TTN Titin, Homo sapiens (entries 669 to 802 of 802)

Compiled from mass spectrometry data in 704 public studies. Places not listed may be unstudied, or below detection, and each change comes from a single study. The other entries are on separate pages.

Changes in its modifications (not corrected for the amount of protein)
- K24016 ubiquitylation (GlyGly on lysine) (Q8WZ42): left atrial appendage tissue of patients undergoing cardiac valve surgery | atrial fibrillation vs sinus rhythm | 1.8x lower (n=3)
- K24080 ubiquitylation (GlyGly on lysine) (Q8WZ42): left atrial appendage tissue of patients undergoing cardiac valve surgery | atrial fibrillation vs sinus rhythm | 1.7x lower (n=3)
- K24254 ubiquitylation (GlyGly on lysine) (Q8WZ42): left atrial appendage tissue of patients undergoing cardiac valve surgery | atrial fibrillation vs sinus rhythm | 2.6x lower (n=3)
- K24315 ubiquitylation (GlyGly on lysine) (Q8WZ42): left atrial appendage tissue of patients undergoing cardiac valve surgery | atrial fibrillation vs sinus rhythm | 2.3x lower (n=3)
- K24401 ubiquitylation (GlyGly on lysine) (Q8WZ42): left atrial appendage tissue of patients undergoing cardiac valve surgery | atrial fibrillation vs sinus rhythm | 1.7x lower (n=3)
- K24434 ubiquitylation (GlyGly on lysine) (Q8WZ42): left atrial appendage tissue of patients undergoing cardiac valve surgery | atrial fibrillation vs sinus rhythm | 2x lower (n=3)
- K24533 ubiquitylation (GlyGly on lysine) (Q8WZ42): left atrial appendage tissue of patients undergoing cardiac valve surgery | atrial fibrillation vs sinus rhythm | 2.4x lower (n=3)
- K24602 ubiquitylation (GlyGly on lysine) (Q8WZ42): left atrial appendage tissue of patients undergoing cardiac valve surgery | atrial fibrillation vs sinus rhythm | 1.5x lower (n=3)
- K24613 ubiquitylation (GlyGly on lysine) (Q8WZ42): left atrial appendage tissue of patients undergoing cardiac valve surgery | atrial fibrillation vs sinus rhythm | 2.9x lower (n=3)
- K24634 ubiquitylation (GlyGly on lysine) (Q8WZ42): left atrial appendage tissue of patients undergoing cardiac valve surgery | atrial fibrillation vs sinus rhythm | 1.9x lower (n=3)
- K2486 ubiquitylation (GlyGly on lysine) (Q8WZ42): left atrial appendage tissue of patients undergoing cardiac valve surgery | atrial fibrillation vs sinus rhythm | 1.9x lower (n=3)
- K24911 ubiquitylation (GlyGly on lysine) (Q8WZ42): left atrial appendage tissue of patients undergoing cardiac valve surgery | atrial fibrillation vs sinus rhythm | 1.7x lower (n=3)
- K25052 ubiquitylation (GlyGly on lysine) (Q8WZ42): left atrial appendage tissue of patients undergoing cardiac valve surgery | atrial fibrillation vs sinus rhythm | 2x lower (n=3)
- K25181 ubiquitylation (GlyGly on lysine) (Q8WZ42): left atrial appendage tissue of patients undergoing cardiac valve surgery | atrial fibrillation vs sinus rhythm | 1.5x lower (n=3)
- K2532 ubiquitylation (GlyGly on lysine) (Q8WZ42): left atrial appendage tissue of patients undergoing cardiac valve surgery | atrial fibrillation vs sinus rhythm | 1.6x lower (n=3)
- K25421 ubiquitylation (GlyGly on lysine) (Q8WZ42): left atrial appendage tissue of patients undergoing cardiac valve surgery | atrial fibrillation vs sinus rhythm | 2.7x lower (n=3)
- K25483 ubiquitylation (GlyGly on lysine) (Q8WZ42): left atrial appendage tissue of patients undergoing cardiac valve surgery | atrial fibrillation vs sinus rhythm | 1.7x lower (n=3)
- K25490 ubiquitylation (GlyGly on lysine) (Q8WZ42): left atrial appendage tissue of patients undergoing cardiac valve surgery | atrial fibrillation vs sinus rhythm | 3x lower (n=3)
- K25673 ubiquitylation (GlyGly on lysine) (Q8WZ42): left atrial appendage tissue of patients undergoing cardiac valve surgery | atrial fibrillation vs sinus rhythm | 1.9x lower (n=3)
- K25737 ubiquitylation (GlyGly on lysine) (Q8WZ42): left atrial appendage tissue of patients undergoing cardiac valve surgery | atrial fibrillation vs sinus rhythm | 1.7x lower (n=3)
- K25996 ubiquitylation (GlyGly on lysine) (Q8WZ42): left atrial appendage tissue of patients undergoing cardiac valve surgery | atrial fibrillation vs sinus rhythm | 2x lower (n=3)
- K26067 ubiquitylation (GlyGly on lysine) (Q8WZ42): left atrial appendage tissue of patients undergoing cardiac valve surgery | atrial fibrillation vs sinus rhythm | 1.8x lower (n=3)
- K26181 ubiquitylation (GlyGly on lysine) (Q8WZ42): left atrial appendage tissue of patients undergoing cardiac valve surgery | atrial fibrillation vs sinus rhythm | 2.1x lower (n=3)
- K26245 ubiquitylation (GlyGly on lysine) (Q8WZ42): left atrial appendage tissue of patients undergoing cardiac valve surgery | atrial fibrillation vs sinus rhythm | 2.2x lower (n=3)
- K26264 ubiquitylation (GlyGly on lysine) (Q8WZ42): left atrial appendage tissue of patients undergoing cardiac valve surgery | atrial fibrillation vs sinus rhythm | 3.2x lower (n=3)
- K26374 ubiquitylation (GlyGly on lysine) (Q8WZ42): left atrial appendage tissue of patients undergoing cardiac valve surgery | atrial fibrillation vs sinus rhythm | 1.5x lower (n=3)
- K26382 ubiquitylation (GlyGly on lysine) (Q8WZ42): left atrial appendage tissue of patients undergoing cardiac valve surgery | atrial fibrillation vs sinus rhythm | 1.7x lower (n=3)
- K26565 ubiquitylation (GlyGly on lysine) (Q8WZ42): left atrial appendage tissue of patients undergoing cardiac valve surgery | atrial fibrillation vs sinus rhythm | 1.8x lower (n=3)
- K26598 ubiquitylation (GlyGly on lysine) (Q8WZ42): left atrial appendage tissue of patients undergoing cardiac valve surgery | atrial fibrillation vs sinus rhythm | 1.7x lower (n=3)
- K26792 ubiquitylation (GlyGly on lysine) (Q8WZ42): left atrial appendage tissue of patients undergoing cardiac valve surgery | atrial fibrillation vs sinus rhythm | 2.5x lower (n=3)
- K26962 ubiquitylation (GlyGly on lysine) (Q8WZ42): left atrial appendage tissue of patients undergoing cardiac valve surgery | atrial fibrillation vs sinus rhythm | 1.6x lower (n=3)
- K27089 ubiquitylation (GlyGly on lysine) (Q8WZ42): left atrial appendage tissue of patients undergoing cardiac valve surgery | atrial fibrillation vs sinus rhythm | 3.6x lower (n=3)
- K27307 ubiquitylation (GlyGly on lysine) (Q8WZ42): left atrial appendage tissue of patients undergoing cardiac valve surgery | atrial fibrillation vs sinus rhythm | 2.3x lower (n=3)
- K27343 ubiquitylation (GlyGly on lysine) (Q8WZ42): left atrial appendage tissue of patients undergoing cardiac valve surgery | atrial fibrillation vs sinus rhythm | 3.6x lower (n=3)
- K27560 ubiquitylation (GlyGly on lysine) (Q8WZ42): left atrial appendage tissue of patients undergoing cardiac valve surgery | atrial fibrillation vs sinus rhythm | 1.9x lower (n=3)
- K27645 ubiquitylation (GlyGly on lysine) (Q8WZ42): left atrial appendage tissue of patients undergoing cardiac valve surgery | atrial fibrillation vs sinus rhythm | 3.3x lower (n=3)
- K27873 ubiquitylation (GlyGly on lysine) (Q8WZ42): left atrial appendage tissue of patients undergoing cardiac valve surgery | atrial fibrillation vs sinus rhythm | 1.7x lower (n=3)
- K28812 ubiquitylation (GlyGly on lysine) (Q8WZ42): left atrial appendage tissue of patients undergoing cardiac valve surgery | atrial fibrillation vs sinus rhythm | 2.1x lower (n=3)
- K28981 ubiquitylation (GlyGly on lysine) (Q8WZ42): left atrial appendage tissue of patients undergoing cardiac valve surgery | atrial fibrillation vs sinus rhythm | 2.4x lower (n=3)
- K29058 ubiquitylation (GlyGly on lysine) (Q8WZ42): left atrial appendage tissue of patients undergoing cardiac valve surgery | atrial fibrillation vs sinus rhythm | 1.8x lower (n=3)
- K29237 ubiquitylation (GlyGly on lysine) (Q8WZ42): left atrial appendage tissue of patients undergoing cardiac valve surgery | atrial fibrillation vs sinus rhythm | 1.9x lower (n=3)
- K29385 ubiquitylation (GlyGly on lysine) (Q8WZ42): left atrial appendage tissue of patients undergoing cardiac valve surgery | atrial fibrillation vs sinus rhythm | 2.3x lower (n=3)
- K29486 ubiquitylation (GlyGly on lysine) (Q8WZ42): left atrial appendage tissue of patients undergoing cardiac valve surgery | atrial fibrillation vs sinus rhythm | 1.7x lower (n=3)
- K29538 ubiquitylation (GlyGly on lysine) (Q8WZ42): left atrial appendage tissue of patients undergoing cardiac valve surgery | atrial fibrillation vs sinus rhythm | 1.6x lower (n=3)
- K29627 ubiquitylation (GlyGly on lysine) (Q8WZ42): left atrial appendage tissue of patients undergoing cardiac valve surgery | atrial fibrillation vs sinus rhythm | 1.9x lower (n=3)
- K29635 ubiquitylation (GlyGly on lysine) (Q8WZ42): left atrial appendage tissue of patients undergoing cardiac valve surgery | atrial fibrillation vs sinus rhythm | 2.7x lower (n=3)
- K29734 ubiquitylation (GlyGly on lysine) (Q8WZ42): left atrial appendage tissue of patients undergoing cardiac valve surgery | atrial fibrillation vs sinus rhythm | 1.6x lower (n=3)
- K29816 ubiquitylation (GlyGly on lysine) (Q8WZ42): left atrial appendage tissue of patients undergoing cardiac valve surgery | atrial fibrillation vs sinus rhythm | 2x lower (n=3)
- K29852 ubiquitylation (GlyGly on lysine) (Q8WZ42): left atrial appendage tissue of patients undergoing cardiac valve surgery | atrial fibrillation vs sinus rhythm | 1.6x lower (n=3)
- K29946 ubiquitylation (GlyGly on lysine) (Q8WZ42): left atrial appendage tissue of patients undergoing cardiac valve surgery | atrial fibrillation vs sinus rhythm | 2.4x lower (n=3)
- K29972 ubiquitylation (GlyGly on lysine) (Q8WZ42): left atrial appendage tissue of patients undergoing cardiac valve surgery | atrial fibrillation vs sinus rhythm | 2x lower (n=3)
- K30010 ubiquitylation (GlyGly on lysine) (Q8WZ42): left atrial appendage tissue of patients undergoing cardiac valve surgery | atrial fibrillation vs sinus rhythm | 1.5x lower (n=3)
- K30035 ubiquitylation (GlyGly on lysine) (Q8WZ42): left atrial appendage tissue of patients undergoing cardiac valve surgery | atrial fibrillation vs sinus rhythm | 1.7x lower (n=3)
- K30050 ubiquitylation (GlyGly on lysine) (Q8WZ42): left atrial appendage tissue of patients undergoing cardiac valve surgery | atrial fibrillation vs sinus rhythm | 1.7x lower (n=3)
- K30056 ubiquitylation (GlyGly on lysine) (Q8WZ42): left atrial appendage tissue of patients undergoing cardiac valve surgery | atrial fibrillation vs sinus rhythm | 1.8x lower (n=3)
- K30133 ubiquitylation (GlyGly on lysine) (Q8WZ42): left atrial appendage tissue of patients undergoing cardiac valve surgery | atrial fibrillation vs sinus rhythm | 1.6x lower (n=3)
- K30146 ubiquitylation (GlyGly on lysine) (Q8WZ42): left atrial appendage tissue of patients undergoing cardiac valve surgery | atrial fibrillation vs sinus rhythm | 1.5x lower (n=3)
- K30472 ubiquitylation (GlyGly on lysine) (Q8WZ42): left atrial appendage tissue of patients undergoing cardiac valve surgery | atrial fibrillation vs sinus rhythm | 1.9x lower (n=3)
- K31139 ubiquitylation (GlyGly on lysine) (Q8WZ42): left atrial appendage tissue of patients undergoing cardiac valve surgery | atrial fibrillation vs sinus rhythm | 1.9x lower (n=3)
- K31220 ubiquitylation (GlyGly on lysine) (Q8WZ42): left atrial appendage tissue of patients undergoing cardiac valve surgery | atrial fibrillation vs sinus rhythm | 1.9x lower (n=3)
- K31239 ubiquitylation (GlyGly on lysine) (Q8WZ42): left atrial appendage tissue of patients undergoing cardiac valve surgery | atrial fibrillation vs sinus rhythm | 1.7x lower (n=3)
- K31242 ubiquitylation (GlyGly on lysine) (Q8WZ42): left atrial appendage tissue of patients undergoing cardiac valve surgery | atrial fibrillation vs sinus rhythm | 1.7x lower (n=3)
- K31492 ubiquitylation (GlyGly on lysine) (Q8WZ42): left atrial appendage tissue of patients undergoing cardiac valve surgery | atrial fibrillation vs sinus rhythm | 1.7x lower (n=3)
- K31564 ubiquitylation (GlyGly on lysine) (Q8WZ42): left atrial appendage tissue of patients undergoing cardiac valve surgery | atrial fibrillation vs sinus rhythm | 2.4x lower (n=3)
- K31797 ubiquitylation (GlyGly on lysine) (Q8WZ42): left atrial appendage tissue of patients undergoing cardiac valve surgery | atrial fibrillation vs sinus rhythm | 2.3x lower (n=3)
- K31858 ubiquitylation (GlyGly on lysine) (Q8WZ42): left atrial appendage tissue of patients undergoing cardiac valve surgery | atrial fibrillation vs sinus rhythm | 2x lower (n=3)
- K31956 ubiquitylation (GlyGly on lysine) (Q8WZ42): left atrial appendage tissue of patients undergoing cardiac valve surgery | atrial fibrillation vs sinus rhythm | 5.9x lower (n=3)
- K32031 ubiquitylation (GlyGly on lysine) (Q8WZ42): left atrial appendage tissue of patients undergoing cardiac valve surgery | atrial fibrillation vs sinus rhythm | 2.4x lower (n=3)
- K32126 ubiquitylation (GlyGly on lysine) (Q8WZ42): left atrial appendage tissue of patients undergoing cardiac valve surgery | atrial fibrillation vs sinus rhythm | 4.1x lower (n=3)
- K32221 ubiquitylation (GlyGly on lysine) (Q8WZ42): left atrial appendage tissue of patients undergoing cardiac valve surgery | atrial fibrillation vs sinus rhythm | 1.6x lower (n=3)
- K32458 ubiquitylation (GlyGly on lysine) (Q8WZ42): left atrial appendage tissue of patients undergoing cardiac valve surgery | atrial fibrillation vs sinus rhythm | 1.7x lower (n=3)
- K3284 ubiquitylation (GlyGly on lysine) (Q8WZ42): left atrial appendage tissue of patients undergoing cardiac valve surgery | atrial fibrillation vs sinus rhythm | 2.3x lower (n=3)
- K32889 ubiquitylation (GlyGly on lysine) (Q8WZ42): left atrial appendage tissue of patients undergoing cardiac valve surgery | atrial fibrillation vs sinus rhythm | 1.9x lower (n=3)
- K33077 ubiquitylation (GlyGly on lysine) (Q8WZ42): left atrial appendage tissue of patients undergoing cardiac valve surgery | atrial fibrillation vs sinus rhythm | 2.1x lower (n=3)
- K33095 ubiquitylation (GlyGly on lysine) (Q8WZ42): left atrial appendage tissue of patients undergoing cardiac valve surgery | atrial fibrillation vs sinus rhythm | 1.6x lower (n=3)
- K33154 ubiquitylation (GlyGly on lysine) (Q8WZ42): left atrial appendage tissue of patients undergoing cardiac valve surgery | atrial fibrillation vs sinus rhythm | 1.6x lower (n=3)
- K33182 ubiquitylation (GlyGly on lysine) (Q8WZ42): left atrial appendage tissue of patients undergoing cardiac valve surgery | atrial fibrillation vs sinus rhythm | 2x lower (n=3)
- K33464 ubiquitylation (GlyGly on lysine) (Q8WZ42): left atrial appendage tissue of patients undergoing cardiac valve surgery | atrial fibrillation vs sinus rhythm | 1.6x lower (n=3)
- K33471 ubiquitylation (GlyGly on lysine) (Q8WZ42): left atrial appendage tissue of patients undergoing cardiac valve surgery | atrial fibrillation vs sinus rhythm | 1.9x lower (n=3)
- K33652 ubiquitylation (GlyGly on lysine) (Q8WZ42): left atrial appendage tissue of patients undergoing cardiac valve surgery | atrial fibrillation vs sinus rhythm | 2.2x lower (n=3)
- K3374 ubiquitylation (GlyGly on lysine) (Q8WZ42): left atrial appendage tissue of patients undergoing cardiac valve surgery | atrial fibrillation vs sinus rhythm | 1.6x lower (n=3)
- K33883 ubiquitylation (GlyGly on lysine) (Q8WZ42): left atrial appendage tissue of patients undergoing cardiac valve surgery | atrial fibrillation vs sinus rhythm | 3.1x lower (n=3)
- K33902 ubiquitylation (GlyGly on lysine) (Q8WZ42): left atrial appendage tissue of patients undergoing cardiac valve surgery | atrial fibrillation vs sinus rhythm | 1.6x lower (n=3)
- K34024 ubiquitylation (GlyGly on lysine) (Q8WZ42): left atrial appendage tissue of patients undergoing cardiac valve surgery | atrial fibrillation vs sinus rhythm | 2.3x lower (n=3)
- K3610 ubiquitylation (GlyGly on lysine) (Q8WZ42): left atrial appendage tissue of patients undergoing cardiac valve surgery | atrial fibrillation vs sinus rhythm | 2.1x lower (n=3)
- K3614 ubiquitylation (GlyGly on lysine) (Q8WZ42): left atrial appendage tissue of patients undergoing cardiac valve surgery | atrial fibrillation vs sinus rhythm | 1.6x lower (n=3)
- K3726 ubiquitylation (GlyGly on lysine) (Q8WZ42): left atrial appendage tissue of patients undergoing cardiac valve surgery | atrial fibrillation vs sinus rhythm | 2.1x lower (n=3)
- K3764 ubiquitylation (GlyGly on lysine) (Q8WZ42): left atrial appendage tissue of patients undergoing cardiac valve surgery | atrial fibrillation vs sinus rhythm | 2.9x lower (n=3)
- K3842 ubiquitylation (GlyGly on lysine) (Q8WZ42): left atrial appendage tissue of patients undergoing cardiac valve surgery | atrial fibrillation vs sinus rhythm | 1.6x lower (n=3)
- K4020 ubiquitylation (GlyGly on lysine) (Q8WZ42): left atrial appendage tissue of patients undergoing cardiac valve surgery | atrial fibrillation vs sinus rhythm | 1.8x lower (n=3)
- K4043 ubiquitylation (GlyGly on lysine) (Q8WZ42): left atrial appendage tissue of patients undergoing cardiac valve surgery | atrial fibrillation vs sinus rhythm | 2.7x lower (n=3)
- K4063 ubiquitylation (GlyGly on lysine) (Q8WZ42): left atrial appendage tissue of patients undergoing cardiac valve surgery | atrial fibrillation vs sinus rhythm | 3.1x lower (n=3)
- K4107 ubiquitylation (GlyGly on lysine) (Q8WZ42): left atrial appendage tissue of patients undergoing cardiac valve surgery | atrial fibrillation vs sinus rhythm | 1.6x lower (n=3)
- K4183 ubiquitylation (GlyGly on lysine) (Q8WZ42): left atrial appendage tissue of patients undergoing cardiac valve surgery | atrial fibrillation vs sinus rhythm | 1.7x lower (n=3)
- K4228 ubiquitylation (GlyGly on lysine) (Q8WZ42): left atrial appendage tissue of patients undergoing cardiac valve surgery | atrial fibrillation vs sinus rhythm | 2.6x lower (n=3)
- K4428 ubiquitylation (GlyGly on lysine) (Q8WZ42): left atrial appendage tissue of patients undergoing cardiac valve surgery | atrial fibrillation vs sinus rhythm | 2.3x lower (n=3)
- K4435 ubiquitylation (GlyGly on lysine) (Q8WZ42): left atrial appendage tissue of patients undergoing cardiac valve surgery | atrial fibrillation vs sinus rhythm | 2.4x lower (n=3)
- K6607 ubiquitylation (GlyGly on lysine) (Q8WZ42): left atrial appendage tissue of patients undergoing cardiac valve surgery | atrial fibrillation vs sinus rhythm | 3.4x lower (n=3)
- K6977 ubiquitylation (GlyGly on lysine) (Q8WZ42): left atrial appendage tissue of patients undergoing cardiac valve surgery | atrial fibrillation vs sinus rhythm | 3.3x lower (n=3)
- K7236 ubiquitylation (GlyGly on lysine) (Q8WZ42): left atrial appendage tissue of patients undergoing cardiac valve surgery | atrial fibrillation vs sinus rhythm | 1.5x higher (n=3)
- K7473 ubiquitylation (GlyGly on lysine) (Q8WZ42): left atrial appendage tissue of patients undergoing cardiac valve surgery | atrial fibrillation vs sinus rhythm | 1.9x lower (n=3)
- K7647 ubiquitylation (GlyGly on lysine) (Q8WZ42): left atrial appendage tissue of patients undergoing cardiac valve surgery | atrial fibrillation vs sinus rhythm | 2.3x lower (n=3)
- K9395 ubiquitylation (GlyGly on lysine) (Q8WZ42): left atrial appendage tissue of patients undergoing cardiac valve surgery | atrial fibrillation vs sinus rhythm | 1.9x lower (n=3)
- K9516 ubiquitylation (GlyGly on lysine) (Q8WZ42): left atrial appendage tissue of patients undergoing cardiac valve surgery | atrial fibrillation vs sinus rhythm | 2x lower (n=3)
- K9649 ubiquitylation (GlyGly on lysine) (Q8WZ42): left atrial appendage tissue of patients undergoing cardiac valve surgery | atrial fibrillation vs sinus rhythm | 1.7x lower (n=3)
- K9744 ubiquitylation (GlyGly on lysine) (Q8WZ42): left atrial appendage tissue of patients undergoing cardiac valve surgery | atrial fibrillation vs sinus rhythm | 1.8x lower (n=3)
- K9765 ubiquitylation (GlyGly on lysine) (Q8WZ42): left atrial appendage tissue of patients undergoing cardiac valve surgery | atrial fibrillation vs sinus rhythm | 3.1x lower (n=3)
- K9853 ubiquitylation (GlyGly on lysine) (Q8WZ42): left atrial appendage tissue of patients undergoing cardiac valve surgery | atrial fibrillation vs sinus rhythm | 2.4x lower (n=3)
- K9960 ubiquitylation (GlyGly on lysine) (Q8WZ42): left atrial appendage tissue of patients undergoing cardiac valve surgery | atrial fibrillation vs sinus rhythm | 1.7x lower (n=3)
- K9965 ubiquitylation (GlyGly on lysine) (Q8WZ42): left atrial appendage tissue of patients undergoing cardiac valve surgery | atrial fibrillation vs sinus rhythm | 1.8x lower (n=3)
- S12022 phosphorylation (Q8WZ42): left ventricle myocardium of adult humans | advanced heart failure vs non-failing control | 3.5x lower (n=8)
- S13042 phosphorylation (Q8WZ42): left ventricle myocardium of adult humans | advanced heart failure vs non-failing control | 1.9x lower (n=8)
- S1409 phosphorylation (Q8WZ42): left ventricle myocardium of adult humans | advanced heart failure vs non-failing control | 4.9x lower (n=8)
- S16649 and/or S16661 phosphorylation (Q8WZ42): differentiated human SGBS adipocytes at day 12 | 2 µM rosiglitazone vs solvent control | 2.6x higher (n=4)
- S2093 phosphorylation (Q8WZ42): left ventricle myocardium of adult humans | advanced heart failure vs non-failing control | 1.8x lower (n=8)
- S22456 phosphorylation (Q8WZ42): left ventricle myocardium of adult humans | advanced heart failure vs non-failing control | 2.5x lower (n=8)
- S25951 phosphorylation (Q8WZ42): left ventricle myocardium of adult humans | advanced heart failure vs non-failing control | 1.6x lower (n=8)
- S265 phosphorylation (Q8WZ42): left ventricle myocardium of adult humans | advanced heart failure vs non-failing control | 1.8x higher (n=8)
- S282 and/or S284 phosphorylation (Q8WZ42): human retinal pigment epithelial cells | okadaic acid vs untreated | 1.5x higher (n=3)
- S29561 and/or S29562 phosphorylation (Q8WZ42): human retinal pigment epithelial cells | USP7 inhibitor (4 h) vs untreated | 1.6x lower (n=2)
- S32984 phosphorylation (Q8WZ42): left ventricle myocardium of adult humans | advanced heart failure vs non-failing control | 1.6x lower (n=8)
- S33053 phosphorylation (Q8WZ42): left ventricle myocardium of adult humans | advanced heart failure vs non-failing control | 2x lower (n=8)
- S33056 phosphorylation (Q8WZ42): left ventricle myocardium of adult humans | advanced heart failure vs non-failing control | 2.2x lower (n=8)
- S33058 phosphorylation (Q8WZ42): left ventricle myocardium of adult humans | advanced heart failure vs non-failing control | 1.6x lower (n=8)
- S33251 phosphorylation (Q8WZ42): left ventricle myocardium of adult humans | advanced heart failure vs non-failing control | 1.7x lower (n=8)
- S33256 phosphorylation (Q8WZ42): left ventricle myocardium of adult humans | advanced heart failure vs non-failing control | 2.8x lower (n=8)
- S33451 phosphorylation (Q8WZ42): left ventricle myocardium of adult humans | advanced heart failure vs non-failing control | 7.5x lower (n=8)
- S3776 phosphorylation (Q8WZ42): left ventricle myocardium of adult humans | advanced heart failure vs non-failing control | 2.2x lower (n=8)
- S3918 phosphorylation (Q8WZ42): left ventricle myocardium of adult humans | advanced heart failure vs non-failing control | 1.9x higher (n=8)
- S9183 phosphorylation (Q8WZ42): left ventricle myocardium of adult humans | advanced heart failure vs non-failing control | 2.8x lower (n=8)
- T811 phosphorylation (Q8WZ42): left ventricle myocardium of adult humans | advanced heart failure vs non-failing control | 2.6x lower (n=8)
- Y17972 phosphorylation (Q8WZ42): human DLD-1 cells | 10% serum (10 min) vs untreated | 12x higher (n=4)
- Y18998 phosphorylation (Q8WZ42): left ventricle myocardium of adult humans | advanced heart failure vs non-failing control | 1.7x lower (n=8)
- Y24330 phosphotyrosine (Q8WZ42): orthotopic xenograft tumours of human HPAF-II pancreatic cancer cells in NSG mice | ETC-159 (56 h) vs vehicle | quantified only in vehicle (n=5)